== Toxoplasma gondii phospholipase/carboxylesterase (TGGT1_254690) ==

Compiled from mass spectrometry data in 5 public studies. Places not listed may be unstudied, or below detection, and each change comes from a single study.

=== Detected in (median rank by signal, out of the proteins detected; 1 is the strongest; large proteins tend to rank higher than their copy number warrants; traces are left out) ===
tachyzoites | no. 770 of 4400 (3 studies, 710 to 1000)
cultured cells | no. 970 of 2600 (1 study)

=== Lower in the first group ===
1% oxygen vs 21% oxygen, in parasites with wild-type TgPRO, in Toxoplasma gondii tachyzoites (RH dKU80 background) complemented with TgPRO, grown in human fibroblasts and isolated: 1.3x (n=3)